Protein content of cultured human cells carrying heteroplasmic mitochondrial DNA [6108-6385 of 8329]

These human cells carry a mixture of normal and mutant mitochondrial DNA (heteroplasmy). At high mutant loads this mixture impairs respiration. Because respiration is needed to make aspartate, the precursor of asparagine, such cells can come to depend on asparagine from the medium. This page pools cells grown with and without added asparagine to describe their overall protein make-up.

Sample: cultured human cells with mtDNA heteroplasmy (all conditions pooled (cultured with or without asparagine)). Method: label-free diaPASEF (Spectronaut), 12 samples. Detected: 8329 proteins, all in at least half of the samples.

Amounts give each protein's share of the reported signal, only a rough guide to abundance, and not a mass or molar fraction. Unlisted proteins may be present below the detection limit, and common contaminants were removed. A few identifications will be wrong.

- RPP21 Ribonuclease P protein subunit p21: 12 ppm
- AMOTL2 Angiomotin-like protein 2: 12 ppm
- RAD9A Cell cycle checkpoint control protein RAD9A: 12 ppm
- RHBDF1 Inactive rhomboid protein 1: 12 ppm
- BRMS1 Breast cancer metastasis-suppressor 1: 12 ppm
- COMMD2 COMM domain-containing protein 2: 12 ppm
- SMG9 Nonsense-mediated mRNA decay factor SMG9: 12 ppm
- REEP3 Receptor expression-enhancing protein 3: 12 ppm
- CWF19L2 CWF19-like protein 2: 12 ppm
- HDAC3 Histone deacetylase 3: 12 ppm
- HMGCR 3-hydroxy-3-methylglutaryl-coenzyme A reductase: 12 ppm
- SNX13 Sorting nexin-13: 12 ppm
- PTGES Prostaglandin E synthase: 12 ppm
- NOCT Nocturnin: 12 ppm
- WDFY3 WD repeat and FYVE domain-containing protein 3: 12 ppm
- CHIC2 Cysteine-rich hydrophobic domain-containing protein 2: 12 ppm
- MRPL42 Large ribosomal subunit protein mL42: 12 ppm
- PDCD2L Programmed cell death protein 2-like: 12 ppm
- TRIM38 E3 ubiquitin-protein ligase TRIM38: 12 ppm
- PSG4 Pregnancy-specific beta-1-glycoprotein 4: 12 ppm
- PHF12 PHD finger protein 12: 12 ppm
- ZHX1 Zinc fingers and homeoboxes protein 1: 12 ppm
- MEAF6 Chromatin modification-related protein MEAF6: 12 ppm
- NOB1 RNA-binding protein NOB1: 12 ppm
- ZNF22 Zinc finger protein 22: 12 ppm
- FARP2 FERM, ARHGEF and pleckstrin domain-containing protein 2: 12 ppm
- LIN37 Protein lin-37 homolog: 12 ppm
- GDAP2 Ganglioside-induced differentiation-associated protein 2: 12 ppm
- ARMC6 Armadillo repeat-containing protein 6: 12 ppm
- KDM5B Lysine-specific demethylase 5B: 12 ppm
- VEPH1 Ventricular zone-expressed PH domain-containing protein homolog 1: 12 ppm
- VPS13D Intermembrane lipid transfer protein VPS13D: 12 ppm
- SKA1 SKA complex subunit 1: 12 ppm
- TRAPPC13 Trafficking protein particle complex subunit 13: 12 ppm
- ROBO1 Roundabout homolog 1: 12 ppm
- OIP5 Protein Mis18-beta: 12 ppm
- CHPF2 Chondroitin sulfate glucuronyltransferase: 12 ppm
- TMEM260 Protein O-mannosyl-transferase TMEM260: 12 ppm
- CCDC97 Coiled-coil domain-containing protein 97: 12 ppm
- ARPP19 cAMP-regulated phosphoprotein 19: 12 ppm
- NDEL1 Nuclear distribution protein nudE-like 1: 12 ppm
- SCRN2 Secernin-2: 12 ppm
- CARD6 Caspase recruitment domain-containing protein 6: 12 ppm
- INPP5B Type II inositol 1,4,5-trisphosphate 5-phosphatase: 12 ppm
- PMM1 Phosphomannomutase 1: 12 ppm
- TXLNG Gamma-taxilin: 12 ppm
- CENPU Centromere protein U: 12 ppm
- SH3BGRL2 SH3 domain-binding glutamic acid-rich-like protein 2: 12 ppm
- MANSC1 MANSC domain-containing protein 1: 12 ppm
- ZWILCH Protein zwilch homolog: 12 ppm
- HSD3B7 3 beta-hydroxysteroid dehydrogenase type 7: 12 ppm
- RWDD1 RWD domain-containing protein 1: 12 ppm
- SNAP47 Synaptosomal-associated protein 47: 12 ppm
- AFG2B ATPase family gene 2 protein homolog B: 12 ppm
- IFT81 Intraflagellar transport protein 81 homolog: 12 ppm
- CENPL Centromere protein L: 12 ppm
- SRSF8 Serine/arginine-rich splicing factor 8: 12 ppm
- CDC42EP4 Cdc42 effector protein 4: 12 ppm
- PLEKHA1 Pleckstrin homology domain-containing family A member 1: 12 ppm
- NR1H2 Oxysterols receptor LXR-beta: 12 ppm
- BLOC1S1 Biogenesis of lysosome-related organelles complex 1 subunit 1: 12 ppm
- IP6K1 Inositol hexakisphosphate kinase 1: 12 ppm
- CLEC16A Protein CLEC16A: 12 ppm
- KMT2B Histone-lysine N-methyltransferase 2B: 12 ppm
- FAM53C Protein FAM53C: 12 ppm
- TWNK Twinkle mtDNA helicase: 12 ppm
- PGP Glycerol-3-phosphate phosphatase: 12 ppm
- TBCEL Tubulin-specific chaperone cofactor E-like protein: 12 ppm
- UVRAG UV radiation resistance-associated gene protein: 12 ppm
- CLYBL Citramalyl-CoA lyase, mitochondrial: 12 ppm
- BLTP3B Bridge-like lipid transfer protein family member 3B: 12 ppm
- UBL3 Ubiquitin-like protein 3: 12 ppm
- N4BP2L2 NEDD4-binding protein 2-like 2: 12 ppm
- DPY19L4 Probable C-mannosyltransferase DPY19L4: 12 ppm
- SAMD9L Sterile alpha motif domain-containing protein 9-like: 12 ppm
- SRR Serine racemase: 12 ppm
- STEAP2 Metalloreductase STEAP2: 11 ppm
- COL3A1 Collagen alpha-1(III) chain: 11 ppm
- SYS1 Protein SYS1 homolog: 11 ppm
- POU3F2 POU domain, class 3, transcription factor 2: 11 ppm
- RUFY3 Protein RUFY3: 11 ppm
- RAPGEF6 Rap guanine nucleotide exchange factor 6: 11 ppm
- SUGCT Succinyl-CoA:glutarate CoA-transferase: 11 ppm
- DCAF6 DDB1- and CUL4-associated factor 6: 11 ppm
- DPH5 Diphthine methyl ester synthase: 11 ppm
- COQ9 Ubiquinone biosynthesis protein COQ9, mitochondrial: 11 ppm
- WDR19 WD repeat-containing protein 19: 11 ppm
- GINS3 DNA replication complex GINS protein PSF3: 11 ppm
- SLC30A5 Proton-coupled zinc antiporter SLC30A5: 11 ppm
- BORCS7 BLOC-1-related complex subunit 7: 11 ppm
- NDUFS6 NADH dehydrogenase [ubiquinone] iron-sulfur protein 6, mitochondrial: 11 ppm
- FAM50B Protein FAM50B: 11 ppm
- MEST Mesoderm-specific transcript homolog protein: 11 ppm
- CYP24A1 1,25-dihydroxyvitamin D(3) 24-hydroxylase, mitochondrial: 11 ppm
- PHACTR2 Phosphatase and actin regulator 2: 11 ppm
- TDP2 Tyrosyl-DNA phosphodiesterase 2: 11 ppm
- EIPR1 EARP and GARP complex-interacting protein 1: 11 ppm
- GET1 Guided entry of tail-anchored proteins factor 1: 11 ppm
- SLC23A2 Solute carrier family 23 member 2: 11 ppm
- FAM219A Protein FAM219A: 11 ppm
- STK33 Serine/threonine-protein kinase 33: 11 ppm
- PPM1F Protein phosphatase 1F: 11 ppm
- TTK Dual specificity protein kinase TTK: 11 ppm
- SPHK2 Sphingosine kinase 2: 11 ppm
- B4GALT7 Beta-1,4-galactosyltransferase 7: 11 ppm
- RBP1 Retinol binding protein 1: 11 ppm
- SH3BP5L SH3 domain-binding protein 5-like: 11 ppm
- FSAF1 40S small subunit processome assembly factor 1: 11 ppm
- MCOLN1 Mucolipin-1: 11 ppm
- KDM6A Lysine-specific demethylase 6A: 11 ppm
- SLC25A29 Mitochondrial basic amino acids transporter: 11 ppm
- METAP1D Methionine aminopeptidase 1D, mitochondrial: 11 ppm
- CDC34 Ubiquitin-conjugating enzyme E2 R1: 11 ppm
- FBXO17 F-box only protein 17: 11 ppm
- ELK3 ETS domain-containing protein Elk-3: 11 ppm
- PPAT Amidophosphoribosyltransferase: 11 ppm
- POM121 Nuclear envelope pore membrane protein POM 121: 11 ppm
- B3KUA2 cDNA FLJ39460 fis, clone PROST2011482, highly similar to Transducin-like enhancer protein 3: 11 ppm
- LRMDA Leucine rich melanocyte differentiation associated: 11 ppm
- RTKN Rhotekin: 11 ppm
- EME1 Structure-specific endonuclease subunit EME1: 11 ppm
- GALNT12 Polypeptide N-acetylgalactosaminyltransferase 12: 11 ppm
- MTFMT Methionyl-tRNA formyltransferase, mitochondrial: 11 ppm
- CRLF3 Cytokine receptor-like factor 3: 11 ppm
- TRUB2 Pseudouridylate synthase TRUB2, mitochondrial: 11 ppm
- EFNB1 Ephrin-B1: 11 ppm
- RAD54B DNA repair and recombination protein RAD54B: 11 ppm
- ASAP2 Arf-GAP with SH3 domain, ANK repeat and PH domain-containing protein 2: 11 ppm
- NDUFA12 NADH dehydrogenase [ubiquinone] 1 alpha subcomplex subunit 12: 11 ppm
- NCOA7 Nuclear receptor coactivator 7, isoform CRA_c: 11 ppm
- FAM76B Protein FAM76B: 11 ppm
- MYO19 Unconventional myosin-XIX: 11 ppm
- BOLA3 BolA-like protein 3: 11 ppm
- ENSA Alpha-endosulfine: 11 ppm
- ZNF609 Zinc finger protein 609: 11 ppm
- OSBPL1A Oxysterol-binding protein-related protein 1: 11 ppm
- CLASRP CLK4-associating serine/arginine rich protein: 11 ppm
- EVI5L EVI5-like protein: 11 ppm
- PAIP2 Polyadenylate-binding protein-interacting protein 2: 11 ppm
- DCLK2 Serine/threonine-protein kinase DCLK2: 11 ppm
- PAXIP1 PAX-interacting protein 1: 11 ppm
- PHACTR4 Phosphatase and actin regulator 4: 11 ppm
- PSMB10 Proteasome subunit beta type-10: 11 ppm
- SV2A Synaptic vesicle glycoprotein 2A: 11 ppm
- SLC26A6 Solute carrier family 26 member 6: 11 ppm
- UBXN8 UBX domain-containing protein 8: 11 ppm
- PCMTD1 Protein-L-isoaspartate O-methyltransferase domain-containing protein 1: 11 ppm
- LCOR Ligand-dependent corepressor: 11 ppm
- NFATC2 Nuclear factor of activated T-cells, cytoplasmic 2: 11 ppm
- AURKB Aurora kinase B: 11 ppm
- CLCN6 H(+)/Cl(-) exchange transporter 6: 11 ppm
- ADCY9 Adenylate cyclase type 9: 11 ppm
- CD200 CD200 molecule: 11 ppm
- NDUFA2 NADH dehydrogenase [ubiquinone] 1 alpha subcomplex subunit 2: 11 ppm
- FOXK2 Forkhead box protein K2: 11 ppm
- ABHD17B Alpha/beta hydrolase domain-containing protein 17B: 11 ppm
- DHX32 Putative pre-mRNA-splicing factor ATP-dependent RNA helicase DHX32: 11 ppm
- FKTN Ribitol-5-phosphate transferase FKTN: 11 ppm
- TXNIP Thioredoxin-interacting protein: 11 ppm
- XIRP1 Xin actin-binding repeat-containing protein 1: 11 ppm
- DLGAP5 Disks large-associated protein 5: 11 ppm
- SMAP2 Stromal membrane-associated protein 2: 11 ppm
- RCCD1 RCC1 domain-containing protein 1: 11 ppm
- FIG4 Polyphosphoinositide phosphatase: 11 ppm
- FNTB Protein farnesyltransferase subunit beta: 11 ppm
- METTL17 Ribosome assembly protein METTL17, mitochondrial: 11 ppm
- POMGNT1 Protein O-linked-mannose beta-1,2-N-acetylglucosaminyltransferase 1: 11 ppm
- AHR Aryl hydrocarbon receptor: 11 ppm
- FBXL2 F-box/LRR-repeat protein 2: 11 ppm
- APC Adenomatous polyposis coli protein: 11 ppm
- GNPDA2 Glucosamine-6-phosphate deaminase 2: 11 ppm
- A8K4A5 cDNA FLJ77482, highly similar to Human atrial natriuretic peptide clearance receptor (ANP C-receptor) mRNA: 11 ppm
- MTERF1 Transcription termination factor 1, mitochondrial: 11 ppm
- CRYZL1 Quinone oxidoreductase-like protein 1: 11 ppm
- ESS2 Splicing factor ESS-2 homolog: 11 ppm
- DENND6A Protein DENND6A: 11 ppm
- PIK3CA Phosphatidylinositol 4,5-bisphosphate 3-kinase catalytic subunit alpha isoform: 11 ppm
- FN3K Fructosamine-3-kinase: 11 ppm
- ZC2HC1A Zinc finger C2HC domain-containing protein 1A: 11 ppm
- SLC49A4 Solute carrier family 49 member 4: 11 ppm
- IQCJ-SCHIP1/SCHIP1 IQCJ-SCHIP1 readthrough transcript protein: 11 ppm
- MAU2 MAU2 chromatid cohesion factor homolog: 11 ppm
- TPBG Trophoblast glycoprotein: 11 ppm
- KIF21A Kinesin-like protein KIF21A: 11 ppm
- CLK2 Dual specificity protein kinase CLK2: 11 ppm
- SELENOH Selenoprotein H: 11 ppm
- ERCC6L DNA excision repair protein ERCC-6-like: 11 ppm
- ST3GAL6 Type 2 lactosamine alpha-2,3-sialyltransferase: 11 ppm
- CHCHD4 Mitochondrial intermembrane space import and assembly protein 40: 11 ppm
- OTUD7B OTU domain-containing protein 7B: 11 ppm
- MAB21L1 Putative nucleotidyltransferase MAB21L1: 11 ppm
- POLR3D DNA-directed RNA polymerase III subunit RPC4: 11 ppm
- NRBF2 Nuclear receptor-binding factor 2: 11 ppm
- ATG16L1 Autophagy-related protein 16-1: 11 ppm
- PHF10 PHD finger protein 10: 11 ppm
- PPP1R16A Protein phosphatase 1 regulatory subunit 16A: 11 ppm
- RTN2 Reticulon-2: 11 ppm
- RMND5A E3 ubiquitin-protein transferase RMND5A: 11 ppm
- RALBP1 RalA-binding protein 1: 11 ppm
- ADAMTS5 A disintegrin and metalloproteinase with thrombospondin motifs 5: 11 ppm
- POLE2 DNA polymerase epsilon subunit 2: 11 ppm
- MTO1 5-taurinomethyluridine-[tRNA] synthase subunit MTO1, mitochondrial: 11 ppm
- PYCARD Apoptosis-associated speck-like protein containing a CARD: 11 ppm
- FSTL3 Follistatin-related protein 3: 11 ppm
- PPP3CC Serine/threonine-protein phosphatase 2B catalytic subunit gamma isoform: 11 ppm
- ISG15 Ubiquitin-like protein ISG15: 11 ppm
- AMACR Alpha-methylacyl-CoA racemase: 11 ppm
- PHLPP1 PH domain leucine-rich repeat-containing protein phosphatase 1: 11 ppm
- ACAD10 Acyl-CoA dehydrogenase family member 10: 11 ppm
- HSCB Iron-sulfur cluster co-chaperone protein HscB: 11 ppm
- ZNF654 Zinc finger protein 654: 11 ppm
- ALAS1 5-aminolevulinate synthase, non-specific, mitochondrial: 11 ppm
- DGKH Diacylglycerol kinase eta: 11 ppm
- NOL3 Nucleolar protein 3: 11 ppm
- TMLHE Trimethyllysine dioxygenase, mitochondrial: 11 ppm
- ARB2A Cotranscriptional regulator ARB2A: 11 ppm
- ALS2CL ALS2 C-terminal-like protein: 11 ppm
- FAM83H Protein FAM83H: 11 ppm
- CBLB E3 ubiquitin-protein ligase CBL-B: 11 ppm
- RTN4IP1 NAD(P)H oxidoreductase RTN4IP1, mitochondrial: 11 ppm
- PFKFB2 6-phosphofructo-2-kinase/fructose-2,6-bisphosphatase 2: 11 ppm
- AVL9 Late secretory pathway protein AVL9 homolog: 11 ppm
- TRIM11 E3 ubiquitin-protein ligase TRIM11: 11 ppm
- UBE2C Ubiquitin-conjugating enzyme E2 C: 11 ppm
- ALS2 Alsin: 11 ppm
- KANSL2 KAT8 regulatory NSL complex subunit 2: 11 ppm
- CHM Rab proteins geranylgeranyltransferase component A 1: 11 ppm
- OSBPL6 Oxysterol-binding protein-related protein 6: 11 ppm
- B3KMS0 Condensin complex subunit 1: 11 ppm
- MTSS2 Protein MTSS 2: 11 ppm
- UQCRQ Cytochrome b-c1 complex subunit 8: 11 ppm
- LMBRD1 Lysosomal cobalamin transport escort protein LMBD1: 11 ppm
- USP19 Ubiquitin carboxyl-terminal hydrolase 19: 11 ppm
- F8A1 40-kDa huntingtin-associated protein: 11 ppm
- FOXK1 Forkhead box protein K1: 11 ppm
- PTCD2 Pentatricopeptide repeat-containing protein 2, mitochondrial: 11 ppm
- ALDOC Fructose-bisphosphate aldolase C: 11 ppm
- NSD1 Histone-lysine N-methyltransferase, H3 lysine-36 specific: 11 ppm
- PSRC1 Proline/serine-rich coiled-coil protein 1: 11 ppm
- PUS7L Pseudouridylate synthase PUS7L: 11 ppm
- HSPB2 Heat shock protein beta-2: 11 ppm
- HDDC3 Guanosine-3',5'-bis(diphosphate) 3'-pyrophosphohydrolase MESH1: 11 ppm
- PWWP2A PWWP domain-containing protein 2A: 11 ppm
- BOLA1 BolA-like protein 1: 11 ppm
- PITPNM3 Membrane-associated phosphatidylinositol transfer protein 3: 11 ppm
- TMEM161B Transmembrane protein 161B: 10 ppm
- C5orf46 Uncharacterized protein C5orf46: 10 ppm
- HTRA1 Serine protease HTRA1: 10 ppm
- FBXL6 F-box/LRR-repeat protein 6: 10 ppm
- MOSPD1 Motile sperm domain-containing protein 1: 10 ppm
- ADA Adenosine deaminase: 10 ppm
- CYLD Ubiquitin carboxyl-terminal hydrolase CYLD: 10 ppm
- PLEKHM1 Pleckstrin homology domain-containing family M member 1: 10 ppm
- SLC39A1 Zinc transporter ZIP1: 10 ppm
- PTBP2 Polypyrimidine tract-binding protein 2: 10 ppm
- SLC25A46 Mitochondrial outer membrane protein SLC25A46: 10 ppm
- C1orf52 UPF0690 protein C1orf52: 10 ppm
- SPTY2D1 Protein SPT2 homolog: 10 ppm
- CTU2 Cytoplasmic tRNA 2-thiolation protein 2: 10 ppm
- PIGA phosphatidylinositol N-acetylglucosaminyltransferase: 10 ppm
- RNF220 E3 ubiquitin-protein ligase RNF220: 10 ppm
- R3HDM1 R3H domain-containing protein 1: 10 ppm
- WRAP73 WD repeat-containing protein WRAP73: 10 ppm
- BAP1 Ubiquitin carboxyl-terminal hydrolase BAP1: 10 ppm
- RECQL5 ATP-dependent DNA helicase Q5: 10 ppm
- TTC33 Tetratricopeptide repeat protein 33: 10 ppm
- MBOAT1 Membrane-bound glycerophospholipid O-acyltransferase 1: 10 ppm
- TPGS1 Tubulin polyglutamylase complex subunit 1: 10 ppm
- UXS1 UDP-glucuronic acid decarboxylase 1: 10 ppm
- PSMG4 Proteasome assembly chaperone 4: 10 ppm
- PRKD2 Serine/threonine-protein kinase D2: 10 ppm
- SUPT3H Transcription initiation protein SPT3 homolog: 10 ppm
- KAT5 Histone acetyltransferase KAT5: 10 ppm
- CLN8 Protein CLN8: 10 ppm
- PKNOX1 Homeobox protein PKNOX1: 10 ppm
- GPSM1 G-protein-signaling modulator 1: 10 ppm
- EYA3 Protein phosphatase EYA3: 10 ppm
- RFX1 MHC class II regulatory factor RFX1: 10 ppm